tyrS (Tyrosine--tRNA ligase), Zymomonas mobilis

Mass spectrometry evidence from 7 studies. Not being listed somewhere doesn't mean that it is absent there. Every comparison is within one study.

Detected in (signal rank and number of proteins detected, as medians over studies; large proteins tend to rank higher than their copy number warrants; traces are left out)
cultured cells  no. 370 of 1500 (7 studies, 280 to 510)

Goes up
Zymomonas mobilis ZM4 cultures grown anaerobically | 50% hydrolysate vs minimal medium | 1.5× (n=3)

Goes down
extracellular fraction (culture supernatant) of Zymomonas mobilis ZM4 expressing Caulobacter crescentus glycosyl hydrolase GH3 | cellobiose-adapted growth vs glucose growth | 1.9× (n=3)
extracellular fraction (culture supernatant) of Zymomonas mobilis ZM4 expressing Caulobacter crescentus glycosyl hydrolase GH3 | sucrose-adapted growth vs glucose growth | 1.7× (n=3)